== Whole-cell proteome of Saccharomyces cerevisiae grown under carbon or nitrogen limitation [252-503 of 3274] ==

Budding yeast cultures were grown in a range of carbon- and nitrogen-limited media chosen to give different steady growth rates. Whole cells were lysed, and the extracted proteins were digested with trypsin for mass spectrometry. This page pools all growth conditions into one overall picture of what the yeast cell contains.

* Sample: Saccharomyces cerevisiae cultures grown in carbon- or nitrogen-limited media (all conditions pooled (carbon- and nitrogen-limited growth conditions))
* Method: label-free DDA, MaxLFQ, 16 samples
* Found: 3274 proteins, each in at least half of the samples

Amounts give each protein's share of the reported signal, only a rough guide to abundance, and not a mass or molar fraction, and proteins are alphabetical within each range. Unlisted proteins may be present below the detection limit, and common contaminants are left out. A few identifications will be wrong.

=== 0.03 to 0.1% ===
ADP,ATP carrier protein 1 (AAC1) [P04710]; Actin-binding protein (ABP1) [P15891]; Acyl-CoA-binding protein (ACB1) [P31787]; Aconitate hydratase, mitochondrial (ACO1) [P19414]; Acyl carrier protein, mitochondrial (ACP1) [P32463]; Phosphoribosylaminoimidazole-succinocarboxamide synthase (ADE1) [P27616]; Adenylosuccinate synthetase (ADE12) [P80210]; Adenylosuccinate lyase (ADE13) [Q05911]; Bifunctional purine biosynthesis protein ADE16 (ADE16) [P54113]; Bifunctional purine biosynthesis protein ADE17 (ADE17) [P38009]; Phosphoribosylaminoimidazole carboxylase (ADE2) [P21264]; Bifunctional purine biosynthetic protein ADE5,7 (ADE57) [P07244]; Alcohol dehydrogenase 3, mitochondrial (ADH3) [P07246]; Hsp90 co-chaperone AHA1 (AHA1) [Q12449]; Alanine--tRNA ligase, mitochondrial (ALA1) [P40825]; Potassium-activated aldehyde dehydrogenase, mitochondrial (ALD4) [P46367]; Aldehyde dehydrogenase 5, mitochondrial (ALD5) [P40047]; Aminopeptidase 2, mitochondrial (APE2) [P32454].
Aminopeptidase Y (APE3) [P37302]; tRNA-aminoacylation cofactor ARC1 (ARC1) [P46672]; Ornithine carbamoyltransferase (ARG3) [P05150]; Acetylornithine aminotransferase, mitochondrial (ARG8) [P18544]; Phospho-2-dehydro-3-deoxyheptonate aldolase, phenylalanine-inhibited (ARO3) [P14843]; Aromatic amino acid aminotransferase 2 (ARO9) [P38840]; L-asparaginase 1 (ASP1) [P38986]; Branched-chain-amino-acid aminotransferase, mitochondrial (BAT1) [P38891]; Glucan 1,3-beta-glucosidase (BGL2) [P15703]; Elongation factor 1-gamma 1 (CAM1) [P29547]; Arginase (CAR1) [P00812]; Cytochrome c peroxidase, mitochondrial (CCP1) [P00431]; T-complex protein 1 subunit gamma (CCT3) [P39077]; T-complex protein 1 subunit eta (CCT7) [P42943]; T-complex protein 1 subunit theta (CCT8) [P47079]; Cell division control protein 3 (CDC3) [P32457]; Eukaryotic translation initiation factor 4E (CDC33) [P07260]; Leucine--tRNA ligase, cytoplasmic (CDC60) [P26637].
mRNA-capping enzyme subunit beta (CET1) [O13297]; Clathrin heavy chain (CHC1) [P22137]; Citrate synthase, mitochondrial (CIT1) [P00890]; Clathrin light chain (CLC1) [P17891]; Calcium/calmodulin-dependent protein kinase II (CMK2) [P22517]; Cytochrome b-c1 complex subunit 1, mitochondrial (COR1) [P07256]; Carbamoyl phosphate synthase arginine-specific small chain (CPA1) [P07258]; Peptidyl-prolyl cis-trans isomerase C, mitochondrial (CPR3) [P25719]; Carboxypeptidase S (CPS1) [P27614]; Cytochrome b5 (CYB5) [P40312]; Cystathionine beta-synthase (CYS4) [P32582]; ATP-dependent RNA helicase DED1 (DED1) [P06634]; Asparagine--tRNA ligase, cytoplasmic (DED81) [P38707]; U3 small nucleolar RNA-associated protein 12 (DIP2) [Q12220]; Exosome complex exonuclease DIS3 (DIS3) [Q08162]; D-2-hydroxyglutarate--pyruvate transhydrogenase DLD3 (DLD3) [P39976]; Dynamin-related protein DNM1 (DNM1) [P54861]; Diphthine methyl ester synthase (DPH5) [P32469].
Dolichol-phosphate mannosyltransferase (DPM1) [P14020]; Aspartate--tRNA ligase, cytoplasmic (DPS1) [P04802]; Ubiquitin domain-containing protein DSK2 (DSK2) [P48510]; Urea amidolyase (DUR1,2) [P32528]; Nascent polypeptide-associated complex subunit beta-1 (EGD1) [Q02642]; Nascent polypeptide-associated complex subunit alpha (EGD2) [P38879]; Medium-chain fatty acid ethyl ester synthase/esterase 2 (EHT1) [P38295]; Eisosome protein 1 (EIS1) [Q05050]; Putative glucokinase-2 (EMI2) [Q04409]; C-8 sterol isomerase ERG2 (ERG2) [P32352]; 3-keto-steroid reductase ERG27 (ERG27) [Q12452]; Squalene synthase ERG9 (ERG9) [P29704]; 1,3-beta-glucan synthase component FKS1 (FKS1) [P38631]; Fumarate reductase 1 (FRD1) [P32614]; Phenylalanine--tRNA ligase beta subunit (FRS1) [P15624]; Fumarate hydratase, mitochondrial (FUM1) [P08417]; General amino-acid permease GAP1 (GAP1) [P19145]; eIF-2-alpha kinase GCN2 (GCN2) [P15442].
Glycine cleavage system H protein, mitochondrial (GCV3) [P39726]; NAD-specific glutamate dehydrogenase (GDH2) [P33327]; Rab GDP-dissociation inhibitor (GDI1) [P39958]; ATPase GET3 (GET3) [Q12154]; Glucokinase-1 (GLK1) [P17709]; Glutathione reductase (GLR1) [P41921]; Glycerol-3-phosphate dehydrogenase [NAD(+)] 1 (GPD1) [Q00055]; Glycerol-3-phosphate dehydrogenase [NAD(+)] 2, mitochondrial (GPD2) [P41911]; Glycine--tRNA ligase 1, mitochondrial (GRS1) [P38088]; Glutaredoxin-1 (GRX1) [P25373]; Glucose-signaling factor 2 (GSF2) [Q04697]; GTP-binding nuclear protein GSP1/CNR1 (GSP1) [P32835]; Protein GVP36 (GVP36) [P40531]; Delta-aminolevulinic acid dehydratase (HEM2) [P05373]; Histone H3 (HHT1) [P61830]; Histidinol-phosphate aminotransferase (HIS5) [P07172]; Imidazole glycerol phosphate synthase hisHF (HIS7) [P33734]; Protein HMF1 (HMF1) [P40037].
Protein arginine N-methyltransferase 1 (HMT1) [P38074]; Adenosine 5'-monophosphoramidase HNT1 (HNT1) [Q04344]; Protein HRI1 (HRI1) [Q05905]; Heat shock protein 104 (HSP104) [P31539]; 12 kDa heat shock protein (HSP12) [P22943]; Cell wall mannoprotein HSP150 (HSP150) [P32478]; Histone H2A.2 (HTA2/HTA1) [P04912]; Isocitrate dehydrogenase [NAD] subunit 1, mitochondrial (IDH1) [P28834]; Isopentenyl-diphosphate delta-isomerase (IDI1) [P15496]; Isocitrate dehydrogenase [NADP] cytoplasmic (IDP2) [P41939]; Isoleucine--tRNA ligase, cytoplasmic (ILS1) [P09436]; Threonine dehydratase, mitochondrial (ILV1) [P00927]; Acetolactate synthase catalytic subunit, mitochondrial (ILV2) [P07342]; Dihydroxy-acid dehydratase, mitochondrial (ILV3) [P39522]; Acetolactate synthase small subunit, mitochondrial (ILV6) [P25605]; Importin subunit beta-1 (KAP95) [Q06142]; Lysine--tRNA ligase, cytoplasmic (KRS1) [P15180]; Cysteine proteinase 1, mitochondrial (LAP3) [Q01532].
Dihydrolipoyllysine-residue acetyltransferase component of pyruvate dehydrogenase complex, mitochondrial (LAT1) [P12695]; 3-isopropylmalate dehydrogenase (LEU2) [P04173]; Deoxyhypusine hydroxylase (LIA1) [P47120]; Dihydrolipoyl dehydrogenase, mitochondrial (LPD1) [P09624]; Succinate--CoA ligase [ADP-forming] subunit alpha, mitochondrial (LSC1) [P53598]; Succinate--CoA ligase [ADP-forming] subunit beta, mitochondrial (LSC2) [P53312]; Sphingolipid long chain base-responsive protein LSP1 (LSP1) [Q12230]; Saccharopine dehydrogenase [NAD(+), L-lysine-forming] (LYS1) [P38998]; Homoaconitase, mitochondrial (LYS4) [P49367]; Malate dehydrogenase, mitochondrial (MDH1) [P17505]; Methionine--tRNA ligase, cytoplasmic (MES1) [P00958]; 3'(2'),5'-bisphosphate nucleotidase (MET22) [P32179]; GrpE protein homolog, mitochondrial (MGE1) [P38523]; Mitochondrial phosphate carrier protein (MIR1) [P23641]; Myosin light chain 1 (MLC1) [P53141]; Protein MRH1 (MRH1) [Q12117]; Uncharacterized protein MRP8 (MRP8) [P35719]; Diphosphomevalonate decarboxylase (MVD1) [P32377].
Nucleosome assembly protein (NAP1) [P25293]; External NADH-ubiquinone oxidoreductase 1, mitochondrial (NDE1) [P40215]; Nucleolar protein 56 (NOP56) [Q12460]; Serine/arginine (SR)-type shuttling mRNA binding protein NPL3 (NPL3) [Q01560]; Nicotinate phosphoribosyltransferase (NPT1) [P39683]; Obg-like ATPase 1 (OLA1) [P38219]; NADPH dehydrogenase 2 (OYE2) [Q03558]; Pyruvate dehydrogenase E1 component subunit alpha, mitochondrial (PDA1) [P16387]; Pyruvate dehydrogenase E1 component subunit beta, mitochondrial (PDB1) [P32473]; Pyridoxamine 5'-phosphate oxidase (PDX3) [P38075]; Saccharopepsin (PEP4) [P07267]; Protein PET10 (PET10) [P36139]; Profilin (PFY1) [P07274]; Mannose-6-phosphate isomerase (PMI40) [P29952]; Proliferating cell nuclear antigen (POL30) [P15873]; Cerevisin (PRB1) [P09232]; Proteasome subunit beta type-4 (PRE1) [P22141]; Probable proteasome subunit alpha type-7 (PRE10) [P21242].
Proteasome subunit beta type-5 (PRE2) [P30656]; Proteasome subunit beta type-1 (PRE3) [P38624]; Proteasome subunit alpha type-6 (PRE5) [P40302]; Proteasome subunit alpha type-4 (PRE6) [P40303]; Proteasome subunit beta type-6 (PRE7) [P23724]; Proteasome subunit alpha type-2 (PRE8) [P23639]; Proteasome subunit alpha type-3 (PRE9) [P23638]; Gamma-glutamyl phosphate reductase (PRO2) [P54885]; Protoplast secreted protein 2 (PST2) [Q12335]; Nuclear and cytoplasmic polyadenylated RNA-binding protein PUB1 (PUB1) [P32588]; Delta-1-pyrroline-5-carboxylate dehydrogenase, mitochondrial (PUT2) [P07275]; Pyruvate carboxylase 1 (PYC1) [P11154]; Cytochrome b-c1 complex subunit 2, mitochondrial (QCR2) [P07257]; Tubulin-specific chaperone A (RBL2) [P48606]; GTP-binding protein RHO1 (RHO1) [P06780]; Riboflavin synthase (RIB5) [P38145]; Single-stranded DNA-binding protein RIM1, mitochondrial (RIM1) [P32445]; Ran GTPase-activating protein 1 (RNA1) [P11745].
DNA-directed RNA polymerases I, II, and III subunit RPABC3 (RPB8) [P20436]; DNA-directed RNA polymerases I and III subunit RPAC1 (RPC40) [P07703]; Large ribosomal subunit protein eL22A (RPL22A) [P05749]; Large ribosomal subunit protein eL33B (RPL33B) [P41056]; Large ribosomal subunit protein eL37B (RPL37B) [P51402]; Large ribosomal subunit protein eL38 (RPL38) [P49167]; Large ribosomal subunit protein uL4B (RPL4B) [P49626]; 26S proteasome regulatory subunit RPN1 (RPN1) [P38764]; 26S proteasome regulatory subunit RPN8 (RPN8) [Q08723]; 26S proteasome regulatory subunit RPN9 (RPN9) [Q04062]; Small ribosomal subunit protein eS25A (RPS25A/RPS25B) [Q3E792]; Small ribosomal subunit protein uS14A (RPS29A) [P41057]; Small ribosomal subunit protein eS30B (RPS30B/RPS30A) [P0CX34]; 26S proteasome regulatory subunit 4 homolog (RPT2) [P40327]; 26S proteasome regulatory subunit 8 homolog (RPT6) [Q01939]; Fimbrin (SAC6) [P32599]; Homocysteine S-methyltransferase 2 (SAM4) [Q08985]; Co-chaperone protein SBA1 (SBA1) [P28707].
Single-stranded nucleic acid-binding protein (SBP1) [P10080]; Proteasome subunit alpha type-1 (SCL1) [P21243]; Vesicle-associated membrane protein-associated protein SCS2 (SCS2) [P40075]; Protein transport protein SEC13 (SEC13) [Q04491]; SEC14 cytosolic factor (SEC14) [P24280]; Exocyst complex component SEC15 (SEC15) [P22224]; Protein transport protein SEC23 (SEC23) [P15303]; Coatomer subunit beta' (SEC27) [P41811]; Ras-related protein SEC4 (SEC4) [P07560]; Protein transport protein SEC61 (SEC61) [P32915]; Phosphoserine aminotransferase (SER1) [P33330]; D-3-phosphoglycerate dehydrogenase 2 (SER33) [P40510]; S-(hydroxymethyl)glutathione dehydrogenase (SFA1) [P32771]; Ubiquitin-like protein SMT3 (SMT3) [Q12306]; Pyridoxal 5'-phosphate synthase subunit SNZ1 (SNZ1) [Q03148]; 6-phosphogluconolactonase 3 (SOL3) [P38858]; Importin subunit alpha (SRP1) [Q02821]; Protein SSO2 (SSO2) [P39926].
Heat shock protein STI1 (STI1) [P15705]; Suppressor protein STM1 (STM1) [P39015]; Eukaryotic translation initiation factor 2 subunit alpha (SUI2) [P20459]; Ceramide-binding protein SVF1 (SVF1) [Q05515]; Tricalbin-3 (TCB3) [Q03640]; Glyceraldehyde-3-phosphate dehydrogenase 1 (TDH1) [P00360]; Homoserine kinase (THR1) [P17423]; Threonine--tRNA ligase, cytoplasmic (THS1) [P04801]; Eukaryotic translation initiation factor 4B (TIF3) [P34167]; Eukaryotic translation initiation factor 6 (TIF6) [Q12522]; Trans-aconitate 3-methyltransferase (TMT1) [P32643]; Protein phosphatase PP2A regulatory subunit A (TPD3) [P31383]; Tropomyosin-2 (TPM2) [P40414]; N-(5'-phosphoribosyl)anthranilate isomerase (TRP1) [P00912]; Anthranilate phosphoribosyltransferase (TRP4) [P07285]; Tubulin alpha-1 chain (TUB1) [P09733]; Tubulin beta chain (TUB2) [P02557]; Elongation factor Tu, mitochondrial (TUF1) [P02992].
General transcriptional corepressor TUP1 (TUP1) [P16649]; Ubiquitin-activating enzyme E1 1 (UBA1) [P22515]; Ubiquitin-conjugating enzyme E2 1 (UBC1) [P21734]; Ubiquitin-conjugating enzyme E2 4 (UBC4) [P15731]; Orotate phosphoribosyltransferase 1 (URA5) [P13298]; Congo red hypersensitive protein 2 (UTR2) [P32623]; Valine--tRNA ligase, mitochondrial (VAS1) [P07806]; V-type proton ATPase subunit G (VMA10) [P48836]; V-type proton ATPase subunit H (VMA13) [P41807]; V-type proton ATPase subunit C (VMA5) [P31412]; V-type proton ATPase subunit a, vacuolar isoform (VPH1) [P32563]; Vacuolar protein sorting-associated protein 30 (VPS30) [Q02948]; Transcriptional modulator WTM1 (WTM1) [Q12363]; ATP-dependent bile acid permease (YBT1) [P32386]; Flavoprotein-like protein YCP4 (YCP4) [P25349]; Mitochondrial protein import protein MAS5 (YDJ1) [P25491]; Putative carboxymethylenebutenolidase (YDL086W) [Q07505]; NADPH-dependent alpha-keto amide reductase (YDL124W) [Q07551].
Arginine--tRNA ligase, cytoplasmic (YDR341C) [Q05506]; MYG1 protein YER156C (YER156C) [P40093]; Uncharacterized isomerase YHI9 (YHI9) [P38765]; Citrate/oxoglutarate carrier protein (YHM2) [Q04013]; Putative proline--tRNA ligase YHR020W (YHR020W) [P38708]; Prenylated Rab acceptor 1 (YIP3) [P53633]; Prefoldin subunit 6 (YKE2) [P52553]; Synaptobrevin homolog YKT6 (YKT6) [P36015]; Uncharacterized protein YLR179C (YLR179C) [Q06252]; Glucose-6-phosphate 1-epimerase (YMR099C) [Q03161]; Nucleoside diphosphate kinase (YNK1) [P36010]; Protein PBDC1 homolog (YPL225W) [Q08971]; Aldehyde reductase YPR1 (YPR1) [Q12458]; GTP-binding protein YPT1 (YPT1) [P01123]; GTP-binding protein YPT31/YPT8 (YPT31) [P38555]; Zinc finger chaperone ZPR1 (ZPR1) [P53303]; Zuotin (ZUO1) [P32527]; Glucose-6-phosphate 1-dehydrogenase (ZWF1) [P11412].